# Homo sapiens FHL2 – Four and a half LIM domains protein 2 [Q14192] (entries 1 to 259 of 779)

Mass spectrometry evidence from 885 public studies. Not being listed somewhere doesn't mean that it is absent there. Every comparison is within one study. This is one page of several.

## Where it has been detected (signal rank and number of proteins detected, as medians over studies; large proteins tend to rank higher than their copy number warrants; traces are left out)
* IMR-90 cells | #32 of 7500 (1 study)
* myocardium | #35 of 2800 (1 study)
* osteoblasts | #87 of 7100 (1 study)
* bone marrow mesenchymal stromal cells | #98 of 4800 (2 studies, 51 to 140)
* interventricular septum | #100 of 5400 (1 study)
* cardiac organoids | #100 of 5200 (2 studies, 78 to 130)
* heart left ventricle | #98 of 3100 (5 studies, 32 to 360)
* left ventricle myocardium | #120 of 2700 (3 studies, 64 to 340)
* right atrium | #180 of 5200 (2 studies, 140 to 210)
* kidney tubular epithelial cells | #240 of 9200 (1 study)
* left ventricle | #180 of 5000 (5 studies, 23 to 320)
* RPTEC/TERT1 cells | #150 of 3300 (2 studies, 140 to 160)
* mesenchymal stem cells | #190 of 4800 (4 studies, 26 to 410)
* dental pulp stem cells | #190 of 4400 (1 study)
* MRC-5 cells (Homo sapiens with Simian adenovirus Y25 with Severe acute respiratory syndrome coronavirus 2) | #220 of 5900 (1 study)
* PANC-1 and stellate cell co-culture | #130 of 2200 (1 study)
* menstrual blood-derived mesenchymal stem cells | #110 of 1300 (1 study)
* AC16 cells (Homo sapiens with Severe acute respiratory syndrome coronavirus 2) | #210 of 4400 (1 study)
* HFFF2 cells | #270 of 6700 (1 study)
* bone marrow stromal cells | #180 of 2800 (2 studies, 160 to 200)
* heart | #160 of 2400 (6 studies, 43 to 340)
* hTERT RPE-1 cells | #280 of 7100 (3 studies, 210 to 500)
* right atrial appendage | #220 of 3900 (1 study)
* low-grade serous ovarian carcinoma cell lines | #270 of 5500 (1 study)
* MRC-5 cells | #220 of 3500 (3 studies, 170 to 1200)
* cholangiocytes | #340 of 7500 (1 study)
* cardiac microtissue | #230 of 3300 (1 study)
* glomeruli | #170 of 1600 (3 studies, 150 to 330)
* synovial fibroblasts | #340 of 6000 (1 study)
* fibroblasts (Homo sapiens with Murine respirovirus) | #370 of 7300 (1 study)
* hepatic stellate cells | #360 of 6400 (1 study)
* ARPE-19 cells | #370 of 6600 (2 studies, 280 to 460)
* limbal epithelial stem cells | #290 of 4100 (1 study)
* H226 cells | #260 of 3100 (1 study)
* endothelial cells | #320 of 4300 (1 study)
* luminal progenitor cells | #370 of 5800 (1 study)
* podocytes | #250 of 2700 (2 studies, 250 to 260)
* pancreatic tumor | #360 of 5100 (4 studies, 250 to 440)
* A-498 cells | #370 of 5300 (2 studies, 350 to 390)
* internal thoracic artery endothelial cells | #280 of 3000 (1 study)
* Hs68 cells | #170 of 1200 (1 study)
* meibomian gland carcinoma cells | #320 of 3800 (1 study)
* HFF-1 cells (Homo sapiens with Monkeypox virus) | #290 of 3000 (1 study)
* SNU-423 cells | #440 of 6600 (1 study)
* OVCAR-8 cells | #420 of 6000 (3 studies, 300 to 760)
* testicular peritubular cells | #270 of 2600 (2 studies, 260 to 280)
* fibroblasts | #410 of 5700 (6 studies, 300 to 1400)
* Panc-1 cells | #420 of 5600 (8 studies, middle half 270 to 500)
* right ventricle myocardium | #290 of 2600 (1 study)
* blood outgrowth endothelial cells | #520 of 8300 (1 study)
* gingival fibroblasts (Homo sapiens with Human alphaherpesvirus 1) | #420 of 5200 (1 study)
* bone marrow mesenchymal progenitor cells | #340 of 3500 (1 study)
* Caki-2 cells | #340 of 3300 (1 study)
* 786-O cells | #290 of 2200 (1 study)
* Tig120 fibroblasts | #370 of 3500 (1 study)
* intestinal organoid monolayers (Homo sapiens with microbial community) | #500 of 6300 (1 study)
* glomerulus | #260 of 1600 (6 studies, 160 to 690)
* RCC4 cells | #510 of 6300 (1 study)
* dermal fibroblasts | #470 of 5300 (10 studies, middle half 280 to 780)
* mesangial cells | #540 of 6800 (1 study)
* cytotrophoblast progenitor cells | #350 of 2900 (1 study)
* mural thrombus | #270 of 1700 (1 study)
* pancreatic tumor stroma | #280 of 1900 (1 study)
* WI-38 cells | #330 of 2500 (1 study)
* HMC3 cells | #590 of 8100 (2 studies, 490 to 680)
* aortic smooth muscle cells | #470 of 5300 (1 study)
* HFFF-TERT fibroblasts (Homo sapiens with Vaccinia virus) | #550 of 6900 (2 studies, 300 to 790)
* valve interstitial cells | #580 of 7600 (1 study)
* astrocytes (Homo sapiens with Severe acute respiratory syndrome coronavirus 2) | #500 of 5600 (1 study)
* 1321N1 cells | #700 of 11000 (1 study)
* HFFF-TERT fibroblasts | #560 of 6900 (2 studies, 330 to 800)
* SNU-C5 cells | #610 of 8000 (1 study)
* lung microvascular endothelial cells | #460 of 4600 (1 study)
* C-28/I2 cells | #420 of 3800 (1 study)
* skin fibroblasts | #440 of 3900 (10 studies, middle half 280 to 490)
* coronary artery smooth muscle cells | #420 of 3600 (2 studies, 400 to 450)
* SNU-C5 cells (Homo sapiens with Escherichia coli) | #680 of 9100 (1 study)
* BJ-5ta cells | #570 of 6400 (1 study)
* lung endothelial cells | #670 of 8500 (1 study)
* HPAC cells | #360 of 2400 (3 studies, 350 to 780)
* HUVEC | #600 of 6500 (5 studies, 210 to 1000)
* left atrium | #540 of 5300 (1 study)
* astrocytes | #480 of 4000 (3 studies, 280 to 990)
* iPSC-derived cardiomyocytes | #520 of 4600 (6 studies, 130 to 2600)
* coronary artery endothelial cells | #480 of 3900 (4 studies, 340 to 640)
* cardiac endothelial cells | #710 of 8400 (1 study)
* SK-OV-3 cells | #520 of 4400 (4 studies, 400 to 1000)
* brain endothelial cells | #720 of 8500 (1 study)
* cancer-associated fibroblasts | #640 of 6700 (2 studies, 56 to 1200)
* Hs 578T cells | #590 of 5600 (2 studies, 430 to 750)
* cardiac fibroblasts | #450 of 3200 (2 studies, 440 to 450)
* astrocytes (Homo sapiens with Human immunodeficiency virus 1 with Severe acute respiratory syndrome coronavirus 2) | #600 of 5600 (1 study)
* LS180 cells | #840 of 11000 (1 study)
* ACHN cells | #470 of 3400 (1 study)
* SQ20B cells | #460 of 3200 (1 study)
* Merkel cell carcinoma xenograft tumor (Homo sapiens with Mus musculus) | #830 of 11000 (1 study)
* brain microvascular endothelial cells | #560 of 4900 (5 studies, 470 to 1200)
* umbilical vein endothelial cells | #600 of 5400 (5 studies, 320 to 1100)
* thoracic aorta | #680 of 6800 (1 study)
* cortex-derived Silk-Ovarioids | #200 of 580 (1 study)
* metastatic pancreatic ductal adenocarcinoma tumor | #700 of 7000 (1 study)
* medulla-derived Silk-Ovarioids | #210 of 580 (1 study)
* kidney endothelial cells | #790 of 8500 (1 study)
* SK-MEL-28 cells | #900 of 11000 (1 study)
* liver endothelial cells | #800 of 8400 (1 study)
* NCI-H292 cells | #690 of 6000 (1 study)
* glioblastoma cells | #760 of 7200 (3 studies, 410 to 3000)
* amniotic fluid cells | #470 of 2700 (1 study)
* Huh7 cells (Homo sapiens with Severe acute respiratory syndrome coronavirus 2) | #590 of 4200 (1 study)
* A1847 cells | #600 of 4400 (1 study)
* bronchial epithelial cells (Homo sapiens with Severe acute respiratory syndrome coronavirus 2) | #670 of 5400 (1 study)
* bladder cancer cell lines | #650 of 4900 (1 study)
* bone marrow-derived mesenchymal stromal cells | #240 of 650 (1 study)
* femoral artery | #570 of 3600 (1 study)
* LPS141 cells | #780 of 6600 (1 study)
* U2OS cells | #710 of 5400 (17 studies, middle half 580 to 800)
* HUVEC-CS cells | #750 of 5900 (1 study)
* SUIT-2 cells | #470 of 2300 (2 studies, 430 to 520)
* SCC61 cells | #570 of 3300 (1 study)
* skeletal muscle myotubes | #580 of 3400 (2 studies, 540 to 620)
* KGN cells | #640 of 4100 (3 studies, 430 to 1000)
* BxPC-3 cells | #580 of 3300 (3 studies, 580 to 590)
* cultured breast cell line | #840 of 6900 (1 study)
* bronchial epithelial cells (Homo sapiens with Severe acute respiratory syndrome-related coronavirus) | #740 of 5400 (1 study)
* BJ fibroblasts | #520 of 2500 (1 study)
* OECM-1 cells | #850 of 6700 (1 study)
* mitral valve | #290 of 780 (1 study)
* ECRF24 cells | #600 of 3300 (1 study)
* SCC13 cells | #700 of 4400 (1 study)
* pancreatic cancer cells | #890 of 7000 (2 studies, 710 to 1100)
* proximal tubular epithelial cells | #850 of 6400 (1 study)
* ovary | #640 of 3600 (2 studies, 430 to 850)
* SaOS-2 cells | #790 of 5400 (2 studies, 630 to 940)
* granulosa cells | #680 of 4000 (4 studies, 380 to 1700)
* aortic endothelial cells | #860 of 6100 (2 studies, 790 to 930)
* HMEC-1 cells | #640 of 3300 (1 study)
* RKO cells | #800 of 5200 (9 studies, middle half 680 to 1100)
* LX-2 cells | #950 of 7300 (2 studies, 750 to 1100)
* placenta barrier model | #930 of 7000 (1 study)
* RPE1 cells | #620 of 3000 (5 studies, 310 to 1000)
* foreskin fibroblasts | #610 of 3000 (3 studies, 320 to 780)
* myoblasts | #590 of 2700 (2 studies, 580 to 590)
* AC16 cells | #920 of 6500 (2 studies, 540 to 1300)
* SK-MEL-147 cells | #1000 of 8000 (1 study)
* GAMG cells | #970 of 7000 (2 studies, 920 to 1000)
* CFPAC-1 cells | #540 of 2200 (2 studies, 380 to 700)
* NCI-H1568 cells | #990 of 7200 (1 study)
* bone marrow stromal stem cells | #710 of 3700 (1 study)
* lentoid bodies | #1100 of 8700 (1 study)
* bronchial epithelial cells | #800 of 4600 (2 studies, 690 to 920)
* 1BR3-hTERT cells | #1000 of 7400 (1 study)
* adipose-derived stem cells | #670 of 3100 (1 study)
* JSQ-3 cells | #690 of 3300 (1 study)
* myoblasts (Homo sapiens with Zika virus) | #700 of 3300 (1 study)
* pancreatic tumor epithelium | #690 of 3200 (1 study)
* pancreatic stellate cells | #630 of 2600 (2 studies, 84 to 1200)
* HPAF-II cells | #640 of 2700 (3 studies, 600 to 1900)
* QH cells | #730 of 3500 (1 study)
* UM-UC-3 cells | #800 of 4100 (2 studies, 560 to 1000)
* A431/CCKBR cells | #740 of 3500 (1 study)
* HK-2 cells (Homo sapiens with Severe acute respiratory syndrome coronavirus 2) | #820 of 4300 (1 study)
* fibroblasts (Homo sapiens with Human betaherpesvirus 5) | #1000 of 6900 (1 study)
* AGS cells | #910 of 5300 (3 studies, 730 to 1200)
* PL45 cells | #620 of 2500 (1 study)
* carotid atherosclerotic plaque | #850 of 4400 (1 study)
* SGBS preadipocytes | #660 of 2600 (1 study)
* Capan-2 cells | #640 of 2400 (3 studies, 400 to 1200)
* epidermis | #660 of 2600 (1 study)
* cervical squamous cell carcinoma cells | #1000 of 6300 (1 study)
* infrarenal aorta | #640 of 2300 (1 study)
* HFF-1 cells | #910 of 4700 (4 studies, 320 to 1300)
* gastric cancer cell lines | #1200 of 7500 (1 study)
* endothelial colony forming cells | #1200 of 8300 (1 study)
* pancreatic ductal adenocarcinoma xenograft (Homo sapiens with Mus musculus) | #730 of 2800 (1 study)
* A431 cells | #1200 of 7900 (3 studies, 1100 to 1900)
* HFFF-TERT fibroblasts (Homo sapiens with Human betaherpesvirus 5) | #1200 of 7000 (2 studies, 950 to 1400)
* SiHa cells (Homo sapiens with Human papillomavirus type 16) | #870 of 3900 (1 study)
* HT-1080 cells | #990 of 5000 (5 studies, 770 to 1600)
* fibroblasts (Homo sapiens with human cytomegalovirus) | #1100 of 6600 (1 study)
* H4 neuroglioma cells | #820 of 3500 (1 study)
* transplanted colon organoids | #960 of 4700 (1 study)
* BLM cells | #1200 of 7700 (1 study)
* HaCaT cells (Homo sapiens with Human alphaherpesvirus 1) | #1100 of 5800 (1 study)
* A549 cells (Homo sapiens with Influenza B virus) | #1000 of 5300 (1 study)
* myotubes | #710 of 2500 (3 studies, 600 to 730)
* JHOC-5 cells | #1200 of 6900 (2 studies, 850 to 1500)
* DKFZ-BT66 cells | #1100 of 5700 (1 study)
* esophagus | #1100 of 5900 (2 studies, 740 to 1500)
* tumor | #1100 of 6200 (1 study)
* HCA2 fibroblasts | #640 of 2000 (1 study)
* HPNE cells | #1000 of 4900 (1 study)
* Caki-1 cells | #680 of 2200 (3 studies, 450 to 1200)
* KURAMOCHI cells | #1000 of 5100 (1 study)
* HBEC3-KT cells | #1000 of 4600 (1 study)
* SK-N-SH cells (Homo sapiens with Severe acute respiratory syndrome coronavirus 2) | #1000 of 4600 (1 study)
* urinary bladder | #1000 of 4600 (1 study)
* RT-112 cells | #760 of 2600 (1 study)
* BEAS-2B cells | #1100 of 5100 (2 studies, 490 to 1700)
* U251 cells | #1100 of 5400 (3 studies, 790 to 1800)
* H292 cells | #630 of 1700 (1 study)
* endometrium | #970 of 4000 (1 study)
* ES-2 cells | #1100 of 4800 (1 study)
* N/TERT keratinocytes | #1100 of 4700 (1 study)
* EA.hy926 cells | #1400 of 7900 (2 studies)
* olfactory neuroepithelial cells | #850 of 2900 (1 study)
* CHME3 cells | #970 of 3800 (1 study)
* SNU-475 cells | #500 of 1000 (1 study)
* QBI-293 cells | #1300 of 7000 (1 study)
* NCH82 cells | #810 of 2600 (1 study)
* MDA-MB-468 cells | #1300 of 6200 (4 studies, 460 to 2100)
* ovarian carcinoma | #1100 of 4400 (1 study)
* SKOV3-IP1 cells | #1300 of 6300 (1 study)
* A549 cells (Homo sapiens with Severe acute respiratory syndrome coronavirus 2) | #1100 of 4500 (3 studies, 1000 to 2100)
* HPDE cells | #820 of 2500 (1 study)
* HSMM-C3 cells | #1000 of 4100 (1 study)
* ovarian tumor | #1400 of 7300 (3 studies, 880 to 1700)
* N/TERT-1 keratinocytes | #1400 of 6900 (1 study)
* liver metastasis | #1400 of 7000 (1 study)
* SW1710 cells | #830 of 2500 (1 study)
* DU145 cells | #1300 of 6200 (2 studies)
* colorectal adenoma | #1200 of 5200 (2 studies, 960 to 1400)
* ovarian clear cell carcinoma cells | #1300 of 6100 (1 study)
* NCI-H23 cells | #1200 of 5400 (2 studies, 750 to 1700)
* pancreatic cancer cell lines | #990 of 3500 (1 study)
* DAOY cells | #1300 of 5900 (2 studies)
* MD55A3 cells | #1500 of 7700 (1 study)
* pericytes | #1400 of 6500 (1 study)
* T47D cells | #1300 of 5900 (3 studies, 560 to 2000)
* tumor pericytes | #1300 of 5600 (1 study)
* organotypic epidermis | #1400 of 6700 (1 study)
* SUIT-2.028 cells | #710 of 1700 (1 study)
* TIG-3 cells | #1400 of 6700 (1 study)
* PSN1 cells | #1600 of 8900 (1 study)
* H441 cells | #1500 of 7600 (3 studies, 1200 to 1700)
* HFE cells | #720 of 1700 (1 study)
* HCCLM3 cells | #1300 of 5800 (1 study)
* bone marrow mesenchymal stem cells | #950 of 2900 (2 studies, 880 to 1000)
* colon organoids | #1000 of 3300 (3 studies, 400 to 1900)
* SW1463 cells | #1700 of 8600 (1 study)
* stem cell-derived cardiomyocyte aggregates | #1100 of 4000 (1 study)
* liver spheroids | #1400 of 5900 (1 study)
* colon mucosa | #1100 of 3700 (4 studies, 1000 to 1500)
* A549-hACE2 cells (Homo sapiens with Severe acute respiratory syndrome coronavirus 2) | #1500 of 6700 (1 study)
* trophoblast stem cells | #1300 of 5200 (2 studies, 1000 to 1600)
* placental villi | #1000 of 3200 (1 study)
* T24 cells | #1400 of 5700 (3 studies, 1200 to 2100)
* colorectal cancer organoids | #1400 of 6200 (3 studies, 1200 to 3900)
* SW480 and SW620 cells | #1100 of 3700 (1 study)
* follicular fluid | #570 of 980 (1 study)
* enteroids | #1400 of 6300 (1 study)
* ERα-CALUX cells | #1300 of 4700 (1 study)
* Caco-2 cells | #1500 of 6800 (3 studies, 1300 to 2400)
* ABC-1 cells | #1100 of 3300 (1 study)
* epidermis of skin equivalent | #1100 of 3700 (1 study)
* SW48 cells | #1100 of 3400 (1 study)
* pancreatic stroma | #830 of 2000 (1 study)
* LN-229 cells | #1000 of 2900 (1 study)
* A549-hACE2 cells | #1500 of 6700 (1 study)
* lung tumor | #1300 of 4700 (5 studies, 970 to 2100)